# Reep3 Receptor expression-enhancing protein 3 in Mus musculus

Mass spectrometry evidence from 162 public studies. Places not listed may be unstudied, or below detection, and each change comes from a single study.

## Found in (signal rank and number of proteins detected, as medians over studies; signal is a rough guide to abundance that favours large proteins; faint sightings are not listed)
  liver sinusoidal endothelial cells	#1400 of 6500 (1 study)
  gastric epithelial cells	#1600 of 4400 (1 study)
  small intestine	#2100 of 6000 (2 studies, 1300 to 3000)
  aorta	#1900 of 4800 (1 study)
  macrophages	#2100 of 5500 (2 studies, 870 to 3200)
  embryonic cerebral cortex	#2100 of 5300 (1 study)
  muscle stem cells	#2200 of 5900 (2 studies)
  Hoxb8-derived macrophages	#2000 of 4300 (1 study)
  fibroblasts	#2800 of 7900 (1 study)
  brain endothelial cells	#2600 of 6400 (2 studies, 1200 to 4000)
  peritoneal macrophages	#2700 of 6800 (1 study)
  cerebellum	#2800 of 6800 (2 studies, 850 to 4700)
  mesangial cells	#2000 of 3500 (1 study)
  colon epithelium (Mus musculus with Citrobacter rodentium)	#2700 of 6300 (1 study)
  glomerular endothelial cells	#2200 of 4000 (1 study)
  colon epithelial cells	#2800 of 6800 (3 studies, 2400 to 5200)
  glomeruli	#3500 of 9700 (1 study)
  Y1 cells	#2100 of 3400 (1 study)
  podocytes	#2200 of 3500 (1 study)
  ovary	#3100 of 6900 (2 studies, 2100 to 4100)
  tendon	#2200 of 3600 (1 study)
  small intestine epithelium	#2600 of 4900 (1 study)
  cultured microglia	#3100 of 7000 (1 study)
  peritoneal exudate cells	#2600 of 4700 (1 study)
  splenic red pulp macrophages	#3100 of 6400 (1 study)
  blood myeloid cells	#3000 of 6000 (1 study)
  Paneth cells (Mus musculus with Salmonella enterica)	#2600 of 4600 (1 study)
  somites	#3400 of 7500 (1 study)
  hepatocytes	#3300 of 7100 (2 studies, 2700 to 3900)
  pancreas	#3400 of 7400 (2 studies)
  striatum	#3500 of 7700 (2 studies, 870 to 6000)
  brown adipose tissue	#3100 of 6100 (3 studies, 1500 to 3500)
  tenocytes	#3200 of 6200 (1 study)
  Paneth cells	#2700 of 4600 (1 study)
  hippocampus	#3400 of 6800 (3 studies, 880 to 5400)
  liver	#3100 of 5700 (45 studies, middle half 2600 to 3500)
  glomerulus	#3500 of 7400 (2 studies, 3500 to 3600)
  hepatoma cells	#3800 of 8600 (1 study)
  intestinal epithelial cells	#3600 of 7300 (1 study)
  adipose tissue	#3400 of 6500 (1 study)
  anterior presomitic mesoderm	#3700 of 7500 (1 study)
  peritoneal mast cells	#2900 of 4700 (1 study)
  gonadal white adipocytes	#3800 of 7600 (1 study)
  small cell lung cancer cells	#3300 of 5700 (1 study)
  thoracic aorta	#3900 of 7900 (1 study)
  spinal cord macrophages	#4100 of 8400 (1 study)
  subcutaneous adipose tissue	#4200 of 8700 (1 study)
  C2C12 cells	#3500 of 6100 (2 studies, 3200 to 3800)
  nucleus pulposus	#3000 of 4300 (1 study)
  forebrain excitatory neurons	#3100 of 4700 (1 study)
  epididymal white adipose tissue	#3700 of 6700 (2 studies, 2800 to 4600)
  microglia	#3700 of 6700 (6 studies, 1900 to 4800)
  cancer-associated fibroblasts	#3400 of 5500 (1 study)
  bone marrow-derived macrophages	#3600 of 6300 (6 studies, 3000 to 5300)
  visceral adipose tissue	#4300 of 8700 (1 study)
  immortalized bone marrow-derived macrophages	#3300 of 5100 (1 study)
  paw skin	#3900 of 6900 (2 studies, 3100 to 4700)
  testis	#4300 of 8400 (1 study)
  cortex	#3800 of 6700 (1 study)
  liver-recruited macrophages	#3200 of 4600 (1 study)
  kidney glomerulus	#4400 of 8800 (1 study)
  bone marrow inflammatory monocytes	#3900 of 6700 (1 study)
  embryonic fibroblasts	#3900 of 6800 (10 studies, middle half 3100 to 4400)
  jejunum	#4200 of 7600 (2 studies, 2700 to 5700)
  lung	#4300 of 7900 (7 studies, 2700 to 5000)
  pluripotent stem cells	#4100 of 7000 (1 study)
  posterior presomitic mesoderm	#4200 of 7400 (1 study)
  midbrain	#3500 of 5100 (1 study)
  forebrain	#4300 of 7600 (1 study)
  IMG microglial cells	#4500 of 8100 (1 study)
  J774A.1 cells	#3800 of 5900 (1 study)
  brain	#4600 of 8400 (2 studies, 2400 to 6800)
  colon	#4700 of 8800 (3 studies, 4400 to 5400)
  hematopoietic progenitor cells	#4100 of 6600 (1 study)
  kidney tubules	#3900 of 6100 (2 studies, 3600 to 4300)
  RAW264.7 cells	#4000 of 6200 (1 study)
  kidney	#4200 of 7000 (6 studies, 3500 to 5000)
  spinal cord neural stem cells	#3700 of 5400 (1 study)
  stomach	#4500 of 7700 (3 studies, 4000 to 4900)
  MutuDC cells	#4100 of 6400 (1 study)
  sciatic nerve	#4300 of 7100 (2 studies, 4300 to 4400)
  B16-F10 cells	#4400 of 7400 (1 study)
  pancreatic islets	#4800 of 8500 (2 studies, 4000 to 5600)
  B cells	#4500 of 7500 (1 study)
  intestine	#4600 of 7800 (2 studies, 4400 to 4900)
  BV-2 cells	#4800 of 8100 (1 study)
  spinal cord stem cell cultures	#4800 of 7700 (1 study)
  CD8+ T cells	#4900 of 7700 (1 study)
  spleen	#5300 of 8300 (3 studies, 4800 to 5500)

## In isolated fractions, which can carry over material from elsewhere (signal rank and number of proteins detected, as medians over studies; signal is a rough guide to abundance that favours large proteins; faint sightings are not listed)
  liver, membranes	#570 of 3500 (1 study)
  brain microvessels, microvascular fragments	#960 of 9100 (1 study)

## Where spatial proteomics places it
  high-curvature endoplasmic reticulum	cortical neurons
  endoplasmic reticulum high curvature	primary neurons

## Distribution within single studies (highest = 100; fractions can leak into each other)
  liver 100, kidney 54, brain 33
  cultured microglia 100, microglia 48, BV-2 cells 38
  liver 100, kidney 65, brain 44
  small intestine 100, liver 60, stomach 46, lung 36, down to brain 19
  paw skin 100, sciatic nerve 44, dorsal spinal cord 36, dorsal root ganglion 34
  fractions of 4T1 cells: blebbisomes 100, 2800 g pellet 54, motile vesicles 35, large extracellular vesicles 31, down to small extracellular vesicles 9

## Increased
  LPS + IL-4 stimulation vs naive — primary B cells from mouse lymph nodes, activated in culture — 5x (n=3)
  activated vs naive — primary B cells from mouse lymph nodes — 3.7x (n=3)
  LPS and IL-4 (24 h) vs naive — CD19+ B cells sorted from lymph nodes of adult C57BL/6 mice — 1.8x (n=3)
  mTOR inhibitor (5 days) vs normal E4.5 — single pre-implantation mouse embryos — 2.3x (n=4)
  Compound 27 Elovl1 inhibitor (5 days) vs vehicle — cytoplasmic fraction of bone marrow cells from INR leukemic mice co-cultured with bone marrow endothelial cells — 1.7x (n=3)
  Compound 27 Elovl1 inhibitor (7 days) vs vehicle — membrane fraction of bone marrow cells from INR leukemic mice co-cultured with bone marrow endothelial cells — 1.9x (n=3)
  Elp3 knockout vs control, both DMSO — mouse EPP2 pancreatic cancer cells with doxycycline-induced Cas9 — 1.7x (n=5)
  50 nM rapamycin (40 h) vs DMSO in control cells — mouse EPP2 pancreatic cancer cells with doxycycline-induced Cas9 — 1.5x (n=5)
  4 weeks vs 1 week of age — liver of C57BL/6J mice — 1.6x (n=10)
  hepatocyte-specific Atg7 knockout vs control — cytoplasmic fraction of livers from 3-month-old C57BL/6 mice — 2.1x
  beta-cell Vps41 knockout vs floxed control — pancreatic islets of female mice — 1.9x (n=3)
  LPS vs untreated, in ROSA control knockout cells — RAW264.7-Dox-Cas9 mouse macrophage cells with Cas9 induced by doxycycline — 1.6x (n=3)
  Pkp2 conditional knockout vs control — right ventricle of mice — 1.3x (n=5)
  chronic hypoxia vs standard chow diet (normoxia) — right ventricle of adult mice — 1.6x (n=4)

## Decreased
  TLR9 ligand added vs none, in wild-type B cells stimulated with anti-IgM and anti-CD40 — splenic CD23+ B cells from mice, purified and stimulated in vitro — 1.6x (n=4)
  TLR9 ligand added vs none, in Rock1 knockout B cells stimulated with anti-IgM and anti-CD40 — splenic CD23+ B cells from mice, purified and stimulated in vitro — 1.5x (n=4)
  DSS colitis day 10 vs healthy — decellularized extracellular matrix of colon from mice — 2x (n=5)
  DSS colitis day 80 vs healthy — decellularized extracellular matrix of colon from mice — 2.9x (n=5)
  smooth muscle-specific LRP1 knockout vs wild type — superior mesenteric artery of 14-week-old mice — quantified only in wild type (n=4)

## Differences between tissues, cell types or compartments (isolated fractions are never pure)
  kidney vs brain — Mus musculus — 1.5x higher (n=2)
  liver vs brain — Mus musculus — 3x higher (n=2)
  liver vs brain — Mus musculus — 2.3x higher (n=2)

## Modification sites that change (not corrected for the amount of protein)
  S152 phosphorylation (Q99KK1): Fgfr2 lacking exon 18 vs full-length Fgfr2 — mouse NMuMG mammary epithelial cells stably expressing the indicated construct — 1.9x higher (n=4)
  S209 phosphorylation (Q99KK1): dexamethasone vs untreated, both unstimulated — mouse 3T3-L1 adipocytes differentiated in culture — 2.9x lower (n=4)
  T200 phosphorylation (Q99KK1): dexamethasone vs untreated, both unstimulated — mouse 3T3-L1 adipocytes differentiated in culture — 2.9x lower (n=4)
  T200 phosphorylation (Q99KK1): TNF vs untreated, both unstimulated — mouse 3T3-L1 adipocytes differentiated in culture — 2x lower (n=4)
  Y170 phosphorylation (Q99KK1): insulin (100 nM, 10 min) vs no insulin, in MPQ-treated cells — mouse 3T3-L1 adipocytes differentiated in culture — quantified only in MPQ insulin (n=4)